## Acyl-CoA thioesterase 13 (ACOT13) in Chlorocebus sabaeus

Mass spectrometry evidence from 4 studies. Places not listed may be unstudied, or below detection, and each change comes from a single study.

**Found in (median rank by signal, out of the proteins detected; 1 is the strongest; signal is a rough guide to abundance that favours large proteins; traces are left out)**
* Vero E6 cells	#1600 of 5100 (2 studies, 890 to 2300)
* COS-7 cells	#2200 of 7900 (1 study)
* Vero E6 cells (Chlorocebus sabaeus with Severe acute respiratory syndrome coronavirus 2)	#2300 of 4400 (3 studies, 1200 to 2900)